**glyQ (Glycine--tRNA ligase alpha subunit), Clostridioides difficile**

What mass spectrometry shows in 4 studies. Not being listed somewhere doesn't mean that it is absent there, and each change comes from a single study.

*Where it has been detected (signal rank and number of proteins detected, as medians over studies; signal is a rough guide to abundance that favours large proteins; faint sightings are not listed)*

- cultured cells — no. 210 of 1600 (3 studies, 200 to 410)
- cultured cells (Clostridioides difficile with Agathobacter rectalis) — no. 230 of 1700 (1 study)
- spores — no. 290 of 1100 (1 study)

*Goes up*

- co-culture with Agathobacter rectalis vs mono-culture — Clostridioides difficile 630 grown anaerobically in mGAM medium — 1.9-fold (n=4)